# Arabidopsis thaliana seedlings lacking the chloroplast GTPase BPG2 versus wild type

Whole 3-day-old seedlings of the Arabidopsis thaliana bpg2-2 mutant were compared with wild type. BPG2 (Brassinazole-Insensitive Pale Green2) is a YqeH-type GTPase found in chloroplast nucleoids. It binds 30S ribosomal particles and the small-subunit protein uS10c, and it is needed for processing plastid ribosomal RNA. Mutants lacking it are pale green.

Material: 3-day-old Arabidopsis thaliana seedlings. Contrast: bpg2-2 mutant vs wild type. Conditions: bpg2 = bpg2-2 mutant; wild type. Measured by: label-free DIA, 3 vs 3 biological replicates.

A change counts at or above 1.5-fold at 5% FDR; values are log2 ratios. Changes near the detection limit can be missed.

Of 3213 proteins tested, 90 were higher and 105 lower in “bpg2” than in “wild type”.

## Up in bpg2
- At2g37990 – Ribosome biogenesis regulatory protein homolog [Q9SH88]: +3.7, 3/3 agree
- S-ACP-DES6 – Stearoyl-[acyl-carrier-protein] 9-desaturase 6, chloroplastic [Q84VY3]: +3.3, 3/3 agree
- At1g28580 – GDSL esterase/lipase At1g28580 [Q9FXJ2]: +3.3, 3/3 agree
- CPK21 – Calcium-dependent protein kinase 21 [Q9ZSA2]: +3.2, 3/3 agree
- PRORP1 – Proteinaceous RNase P 1, chloroplastic/mitochondrial [Q66GI4]: +2.6, 3/3 agree
- At1g21350 – At1g21350 [AT1G21350]: +2.3, 3/3 agree
- AT3G13180.1: +2.2, 3/3 agree
- PUR7 – Phosphoribosylaminoimidazole-succinocarboxamide synthase, chloroplastic [P38025]: +2.1, 3/3 agree
- SPK1 – Guanine nucleotide exchange factor SPIKE 1 [Q8SAB7]: +2.0, 3/3 agree
- At5g08650 – Translation factor GUF1 homolog, chloroplastic [Q9FNM5]: +2.0, 3/3 agree
- At5g03430 – FAD synthase [AT5G03430]: +1.9, 3/3 agree
- BSL1 – Serine/threonine-protein phosphatase BSL1 [Q8L7U5]: +1.9, 3/3 agree
- IPUT1 – Inositol phosphorylceramide glucuronosyltransferase 1 [Q8GWB7]: +1.9, 3/3 agree
- At1g23180 – ARM repeat superfamily protein [AT1G23180]: +1.9, 3/3 agree
- RH39 – DEAD-box ATP-dependent RNA helicase 39 [Q56X76]: +1.8, 3/3 agree
- SCPL42 – Serine carboxypeptidase-like 42 [Q9FH05]: +1.8, 3/3 agree
- CS26 – S-sulfo-L-cysteine synthase (O-acetyl-L-serine-dependent), chloroplastic [O22682]: +1.8, 3/3 agree
- GSTT1 – Glutathione S-transferase T1 [Q9ZRT5]: +1.8, 3/3 agree
- At4g16800 – Probable enoyl-CoA hydratase 2, mitochondrial [F4JML5]: +1.7, 3/3 agree
- At5g39080 – Uncharacterized protein [AT5G39080]: +1.7, 3/3 agree
- GLP4 – Germin-like protein subfamily 2 member 1 [P94014]: +1.6, 3/3 agree
- FTIP4 – FT-interacting protein 4 [Q9C8H3]: +1.6, 3/3 agree
- MTERF4 – Transcription termination factor MTERF4, chloroplastic [Q9ZT96]: +1.6, 3/3 agree
- VHA-c2/VHA-c4 – V-type proton ATPase subunit c2 [P59228]: +1.6, 3/3 agree
- At5g10830 – (thale cress) hypothetical protein [AT5G10830]: +1.6, 3/3 agree
- SSL4 – Protein STRICTOSIDINE SYNTHASE-LIKE 4 [Q9SD07]: +1.5, 3/3 agree
- OBGL – GTP-binding protein OBGC, chloroplastic [Q8L7L0]: +1.5, 3/3 agree
- PYRD – Riboflavin biosynthesis protein PYRD, chloroplastic [Q8GWP5]: +1.5, 3/3 agree
- AT5G11480.1: +1.5, 3/3 agree
- At5g46420 – Uncharacterized protein At5g46420 [AT5G46420]: +1.4, 3/3 agree
- At3g20790 – NAD(P)-binding Rossmann-fold superfamily protein [AT3G20790]: +1.4, 3/3 agree
- TK1B – Thymidine kinase b [F4KBF5]: +1.4, 3/3 agree
- VIPP1 – Membrane-associated protein VIPP1, chloroplastic [O80796]: +1.3, 3/3 agree
- CPFTSY – Cell division protein FtsY homolog, chloroplastic [O80842]: +1.3, 3/3 agree
- EIF2A – Eukaryotic translation initiation factor 2 subunit alpha [Q9FE78]: +1.3, 3/3 agree
- At2g39670 – Radical SAM superfamily protein [AT2G39670]: +1.3, 3/3 agree
- At2g03820 – 60S ribosomal export protein NMD3 [AT2G03820]: +1.3, 3/3 agree
- APS2 – ATP sulfurylase 2 [Q43870]: +1.3, 3/3 agree
- At3g55430 – glucan endo-1,3-beta-D-glucosidase [AT3G55430]: +1.2, 3/3 agree
- CITRX – Thioredoxin-like protein CITRX, chloroplastic [Q9M7X9]: +1.2, 3/3 agree
- AKR4C10 – Aldo-keto reductase family 4 member C10 [Q84TF0]: +1.2, 3/3 agree
- CSLD5 – Cellulose synthase-like protein D5 [Q9SRW9]: +1.2, 3/3 agree
- At5g19370 – Rhodanese-like/PpiC domain-containing protein 12, chloroplastic [Q93WI0]: +1.2, 3/3 agree
- At3g03980 – NADPH-dependent aldehyde reductase-like protein, chloroplastic [Q9SQR4]: +1.1, 3/3 agree
- AT4G30720.1: +1.1, 3/3 agree
- AAE15 – Long-chain-fatty-acid--[acyl-carrier-protein] ligase AEE15, chloroplastic [Q8W471]: +1.1, 3/3 agree
- NAA10 – N-terminal acetyltransferase A complex catalytic subunit NAA10 [Q9FKI4]: +1.1, 3/3 agree
- RFS6 – Probable galactinol--sucrose galactosyltransferase 6 [Q8RX87]: +1.1, 3/3 agree
- BXL1 – Beta-D-xylosidase 1 [Q9FGY1]: +1.1, 3/3 agree
- At1g78820 – EP1-like glycoprotein 1 [Q9ZVA1]: +1.0, 3/3 agree
- ABCI8 – Iron-sulfur cluster assembly SufBD family protein ABCI8, chloroplastic [Q9ZS97]: +1.0, 3/3 agree
- GSH2 – Glutathione synthetase, chloroplastic [P46416]: +1.0, 3/3 agree
- At1g01800 – NAD(P)-binding Rossmann-fold superfamily protein [AT1G01800]: +1.0, 3/3 agree
- GSTU27 – Glutathione S-transferase U27 [Q9LZG7]: +1.0, 3/3 agree
- NDC1 – Alternative NAD(P)H-ubiquinone oxidoreductase C1, chloroplastic/mitochondrial [Q8GXR9]: +0.9, 3/3 agree
- OOP – Organellar oligopeptidase A, chloroplastic/mitochondrial [Q94AM1]: +0.9, 3/3 agree
- MAP1B – Methionine aminopeptidase 1B, chloroplastic [Q9FV52]: +0.9, 3/3 agree
- GRXS16 – Bifunctional monothiol glutaredoxin-S16, chloroplastic [Q8H7F6]: +0.9, 3/3 agree
- RPL13D – Large ribosomal subunit protein eL13x [Q9FF90]: +0.9, 3/3 agree
- SYNO – Asparagine--tRNA ligase, chloroplastic/mitochondrial [O48593]: +0.9, 3/3 agree
- At4g27450 – (thale cress) hypothetical protein [AT4G27450]: +0.9, 3/3 agree
- SUR1 – S-alkyl-thiohydroximate lyase SUR1 [Q9SIV0]: +0.8, 3/3 agree
- ALY2 – THO complex subunit 4B [Q8L719]: +0.8, 3/3 agree
- ASD1 – Alpha-L-arabinofuranosidase 1 [Q9SG80]: +0.8, 3/3 agree
- CHLH – Magnesium-chelatase subunit ChlH, chloroplastic [Q9FNB0]: +0.8, 3/3 agree
- At4g09040 – Uncharacterized protein AT4g09040 [AT4G09040]: +0.8, 3/3 agree
- At5g14260 – Uncharacterized protein At5g14260 [AT5G14260]: +0.8, 3/3 agree
- At4g36390 – CDK5RAP1-like protein [Q8H0V1]: +0.8, 3/3 agree
- At1g33590 – Leucine-rich repeat (LRR) family protein [AT1G33590]: +0.8, 3/3 agree
- AARE – Acylamino-acid-releasing enzyme [Q84LM4]: +0.8, 3/3 agree
- KAT5 – 3-ketoacyl-CoA thiolase 5, peroxisomal [Q570C8]: +0.7, 3/3 agree
- At1g18270 – Ketose-bisphosphate aldolase class-II family protein [AT1G18270]: +0.7, 3/3 agree
- UGT74D1 – UDP-glycosyltransferase 74D1 [Q9SKC5]: +0.7, 3/3 agree
- PRS1 – Ribose-phosphate pyrophosphokinase 1, chloroplastic [Q42581]: +0.7, 3/3 agree
- SPP – Stromal processing peptidase, chloroplastic [Q9FIH8]: +0.7, 3/3 agree
- At2g39080 – Uncharacterized protein At2g39080 [AT2G39080]: +0.7, 3/3 agree
- RPP2D – Large ribosomal subunit protein P2w [Q9LXM8]: +0.7, 3/3 agree
- PYR4 – Dihydroorotase, mitochondrial [O04904]: +0.7, 3/3 agree
- RPL9D – Large ribosomal subunit protein uL6x [Q9SZX9]: +0.7, 3/3 agree
- EBM – Mannosylglycoprotein endo-beta-mannosidase [Q75W54]: +0.7, 3/3 agree
- PNP1 – Polyribonucleotide nucleotidyltransferase 1, chloroplastic [Q8GZQ3]: +0.7, 3/3 agree
- BXL4 – Beta-D-xylosidase 4 [Q9FLG1]: +0.6, 3/3 agree
- TOC159 – Translocase of chloroplast 159, chloroplastic [O81283]: +0.6, 3/3 agree
- RNJ – Ribonuclease J [Q84W56]: +0.6, 3/3 agree
- FER1 – Ferritin-1, chloroplastic [Q39101]: +0.6, 3/3 agree
- At2g30695 – peptidylprolyl isomerase [AT2G30695]: +0.6, 3/3 agree
- At3g19920 – BTB/POZ domain protein [AT3G19920]: +0.6, 3/3 agree
- At5g46580 – Pentatricopeptide repeat-containing protein At5g46580, chloroplastic [Q9LS25]: +0.6, 3/3 agree
- At2g35410 – Putative chloroplast RNA binding protein [AT2G35410]: +0.6, 3/3 agree
- ASP2 – Aspartate aminotransferase, cytoplasmic isozyme 1 [P46645]: +0.6, 3/3 agree

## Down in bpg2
- RFC1 – Replication factor C subunit 1 [Q9C587]: -5.5, 3/3 agree
- PSAE1 – Photosystem I reaction center subunit IV A, chloroplastic [Q9S831]: -4.4, 2/2 agree
- psbH – Photosystem II reaction center protein H [P56780]: -3.6, 3/3 agree
- ndhH – NAD(P)H-quinone oxidoreductase subunit H, chloroplastic [P56753]: -3.5, 3/3 agree
- PSAL – Photosystem I reaction center subunit XI, chloroplastic [Q9SUI4]: -3.1, 3/3 agree
- psaB – Photosystem I P700 chlorophyll a apoprotein A2 [P56767]: -3.1, 3/3 agree
- psaA – Photosystem I P700 chlorophyll a apoprotein A1 [P56766]: -3.0, 3/3 agree
- rps7-A – Small ribosomal subunit protein uS7cz/uS7cy [P61841]: -2.9, 3/3 agree
- PSAF – Photosystem I reaction center subunit III, chloroplastic [Q9SHE8]: -2.9, 3/3 agree
- psbE – Cytochrome b559 subunit alpha [P56779]: -2.8, 3/3 agree
- psaC – Photosystem I iron-sulfur center [P62090]: -2.8, 3/3 agree
- PSAD2/psaD1 – Photosystem I reaction center subunit II-2, chloroplastic [Q9SA56]: -2.5, 3/3 agree
- psbD – Photosystem II D2 protein [P56761]: -2.5, 3/3 agree
- psbA – Photosystem II protein D1 [P83755]: -2.5, 3/3 agree
- ndhI – NAD(P)H-quinone oxidoreductase subunit I, chloroplastic [P56755]: -2.5, 3/3 agree
- psbC – Photosystem II CP43 reaction center protein [P56778]: -2.5, 3/3 agree
- petB – Cytochrome b6 [P56773]: -2.5, 3/3 agree
- AT1G34770.1: -2.5, 2/2 agree
- psbB – Photosystem II CP47 reaction center protein [P56777]: -2.4, 3/3 agree
- BOLA4 – Protein BOLA4, chloroplastic/mitochondrial [Q9LF68]: -2.4, 3/3 agree
- At2g30170 – Probable protein phosphatase 2C 26 [O64730]: -2.3, 3/3 agree
- rps15 – Small ribosomal subunit protein uS15c [P56805]: -2.3, 3/3 agree
- rps2 – Small ribosomal subunit protein uS2c [P56797]: -2.3, 3/3 agree
- RPS13 – Small ribosomal subunit protein uS13c [P42732]: -2.3, 3/3 agree
- rbcL – Ribulose bisphosphate carboxylase large chain [O03042]: -2.2, 3/3 agree
- CAO – Chlorophyllide a oxygenase, chloroplastic [Q9MBA1]: -2.2, 3/3 agree
- PSBQ2 – Oxygen-evolving enhancer protein 3-2, chloroplastic [Q41932]: -2.1, 3/3 agree
- AT3G12670.1: -2.1, 3/3 agree
- rps4 – Small ribosomal subunit protein uS4c [P56799]: -2.1, 3/3 agree
- RBCS-1B – Ribulose bisphosphate carboxylase small subunit 1B, chloroplastic [P10796]: -2.1, 3/3 agree
- rps5 – Small ribosomal subunit protein uS5c [P93014]: -2.0, 3/3 agree
- RH29 – Putative DEAD-box ATP-dependent RNA helicase 29 [O49289]: -2.0, 2/2 agree
- rps11 – Small ribosomal subunit protein uS11c [P56802]: -2.0, 3/3 agree
- rps12-A – Small ribosomal subunit protein uS12cz/uS12cy [P62126]: -2.0, 3/3 agree
- RPS9 – Small ribosomal subunit protein uS9c [Q9XJ27]: -2.0, 3/3 agree
- CYP74A – Allene oxide synthase, chloroplastic [Q96242]: -2.0, 2/2 agree
- RBCS-3B/RBCS-2B – Ribulose bisphosphate carboxylase small subunit 3B, chloroplastic [P10798]: -2.0, 3/3 agree
- PSAH2/PSAH1 – Photosystem I reaction center subunit VI-2, chloroplastic [Q9SUI6]: -1.9, 3/3 agree
- rps8 – Small ribosomal subunit protein uS8c [P56801]: -1.9, 3/3 agree
- RPS17 – Small ribosomal subunit protein uS17c [P16180]: -1.9, 3/3 agree
- At1g70820 – phosphoglucomutase (alpha-D-glucose-1,6-bisphosphate-dependent) [AT1G70820]: -1.9, 3/3 agree
- RPS16-1 – Small ribosomal subunit protein bS16cy [O65686]: -1.9, 3/3 agree
- petC – Cytochrome b6-f complex iron-sulfur subunit, chloroplastic [Q9ZR03]: -1.9, 3/3 agree
- TMN1 – Transmembrane 9 superfamily member 1 [Q940G0]: -1.8, 3/3 agree
- petA – Cytochrome f [P56771]: -1.8, 3/3 agree
- rps19 – Small ribosomal subunit protein uS19c [P56808]: -1.8, 3/3 agree
- RPS1 – Small ribosomal subunit protein bS1c [Q93VC7]: -1.8, 3/3 agree
- PSBP1 – Oxygen-evolving enhancer protein 2-1, chloroplastic [Q42029]: -1.8, 3/3 agree
- PSBR – Photosystem II 10 kDa polypeptide, chloroplastic [P27202]: -1.7, 3/3 agree
- RPS20 – Small ribosomal subunit protein bS20c [Q9ASV6]: -1.7, 3/3 agree
- atpB – ATP synthase subunit beta, chloroplastic [P19366]: -1.7, 3/3 agree
- RBCS-1A – Ribulose bisphosphate carboxylase small subunit 1A, chloroplastic [P10795]: -1.7, 3/3 agree
- ALB3 – Inner membrane protein ALBINO3, chloroplastic [Q8LBP4]: -1.7, 3/3 agree
- ESM1 – GDSL esterase/lipase ESM1 [Q9LJG3]: -1.6, 3/3 agree
- atpA – ATP synthase subunit alpha, chloroplastic [P56757]: -1.6, 3/3 agree
- rps3 – Small ribosomal subunit protein uS3c [P56798]: -1.6, 3/3 agree
- PSBO1 – Oxygen-evolving enhancer protein 1-1, chloroplastic [P23321]: -1.5, 3/3 agree
- ndhS – NAD(P)H-quinone oxidoreductase subunit S, chloroplastic [Q9T0A4]: -1.5, 3/3 agree
- REC2 – Protein REDUCED CHLOROPLAST COVERAGE 2 [F4JKH6]: -1.4, 3/3 agree
- atpE – ATP synthase epsilon chain, chloroplastic [P09468]: -1.4, 3/3 agree
- At4g32260 – ATPase b'-subunit [AT4G32260]: -1.4, 3/3 agree
- PSBQ1 – Oxygen-evolving enhancer protein 3-1, chloroplastic [Q9XFT3]: -1.3, 3/3 agree
- rps18 – Small ribosomal subunit protein bS18c [P56807]: -1.3, 3/3 agree
- AT5G08050.1: -1.3, 3/3 agree
- atpF – ATP synthase subunit b, chloroplastic [P56759]: -1.3, 3/3 agree
- ATPC1 – ATP synthase gamma chain 1, chloroplastic [Q01908]: -1.3, 3/3 agree
- ycf4 – Photosystem I assembly protein Ycf4 [P56788]: -1.2, 3/3 agree
- PORB – Protochlorophyllide reductase B, chloroplastic [P21218]: -1.2, 3/3 agree
- ATPD – ATP synthase subunit delta, chloroplastic [Q9SSS9]: -1.2, 3/3 agree
- At2g18560 – Putative flavonol 3-O-glucosyltransferase [AT2G18560]: -1.2, 3/3 agree
- PSRP2 – Small ribosomal subunit protein cS22 [Q8VYM4]: -1.2, 3/3 agree
- RPS10 – Small ribosomal subunit protein uS10c [Q9LK61]: -1.2, 3/3 agree
- accD – Acetyl-coenzyme A carboxylase carboxyl transferase subunit beta, chloroplastic [P56765]: -1.2, 3/3 agree
- At4g27700 – Rhodanese-like domain-containing protein 14, chloroplastic [Q94A65]: -1.2, 3/3 agree
- PHOT1 – Phototropin-1 [O48963]: -1.1, 3/3 agree
- LHCA3 – Photosystem I chlorophyll a/b-binding protein 3-1, chloroplastic [Q9SY97]: -1.1, 3/3 agree
- At3g23620 – Ribosome production factor 2 homolog [Q9LUG5]: -1.1, 3/3 agree
- At5g48220 – indole-3-glycerol-phosphate synthase [AT5G48220]: -1.0, 3/3 agree
- At3g17520 – Late embryogenesis abundant protein (LEA) family protein [AT3G17520]: -1.0, 3/3 agree
- RH7 – DEAD-box ATP-dependent RNA helicase 7 [Q39189]: -1.0, 3/3 agree
- DIT1 – Dicarboxylate transporter 1, chloroplastic [Q9LXV3]: -1.0, 3/3 agree
- RPL31 – Large ribosomal subunit protein bL31c [Q9FWS4]: -1.0, 3/3 agree
- NIA2 – Nitrate reductase [NADH] 2 [P11035]: -1.0, 3/3 agree
- LHCB2.2/LHCB2.1/LHCB2.4 – Chlorophyll a-b binding protein 2.2, chloroplastic [Q9S7J7]: -0.9, 3/3 agree
- rpoB – DNA-directed RNA polymerase subunit beta [P50546]: -0.9, 3/3 agree
- rpl20 – Large ribosomal subunit protein bL20c [P56794]: -0.9, 3/3 agree
- EIF6-2 – Eukaryotic translation initiation factor 6-2 [Q9M060]: -0.9, 3/3 agree
- rpl22 – Large ribosomal subunit protein uL22c [P56795]: -0.8, 3/3 agree
- At5g44320 – Eukaryotic translation initiation factor 3 subunit D [AT5G44320]: -0.8, 3/3 agree
- LHCB3 – Chlorophyll a-b binding protein 3, chloroplastic [Q9S7M0]: -0.8, 3/3 agree
- At3g58660 – (thale cress) hypothetical protein [AT3G58660]: -0.8, 3/3 agree
- rpl14 – Large ribosomal subunit protein uL14c [P56792]: -0.8, 3/3 agree
- rpl2-A – Large ribosomal subunit protein uL2cz/uL2cy [P56791]: -0.8, 3/3 agree
- AT1G29910.1: -0.7, 3/3 agree
- CAS – Calcium sensing receptor, chloroplastic [Q9FN48]: -0.7, 3/3 agree
- PAP8 – Probable plastid-lipid-associated protein 8, chloroplastic [Q941D3]: -0.7, 3/3 agree
- At5g47190 – Large ribosomal subunit protein bL19cy [Q8RXX5]: -0.7, 3/3 agree
- At4g02530 – Thylakoid lumenal 16.5 kDa protein, chloroplastic [O22773]: -0.7, 3/3 agree
- LHCB4.2 – Chlorophyll a-b binding protein CP29.2, chloroplastic [Q9XF88]: -0.7, 3/3 agree
- At1g74260 – Probable phosphoribosylformylglycinamidine synthase, chloroplastic/mitochondrial [Q9M8D3]: -0.7, 3/3 agree
- AT1G15820.1: -0.7, 3/3 agree
- PTAC16 – Protein PLASTID TRANSCRIPTIONALLY ACTIVE 16, chloroplastic [Q9STF2]: -0.7, 3/3 agree
- At2g37230 – Large ribosomal subunit protein mL102 (rPPR5) [Q9ZUU3]: -0.6, 3/3 agree
- At2g07698 – ATP synthase subunit alpha, mitochondrial [AT2G07698]: -0.6, 3/3 agree
- DHAR3 – Glutathione S-transferase DHAR3, chloroplastic [Q8LE52]: -0.6, 3/3 agree

The core subunits of photosystems I and II (psaA, psaB, psbA to psbD), cytochrome b6, NDH subunits, the Rubisco large subunit and several plastid small-subunit ribosomal proteins are all lower in the mutant. These proteins are encoded in the chloroplast genome, so the drop is consistent with impaired plastid translation. Several organellar RNA- and ribosome-related factors are higher, including PRORP1, MTERF4, the GTPase OBGC and the helicase RH39.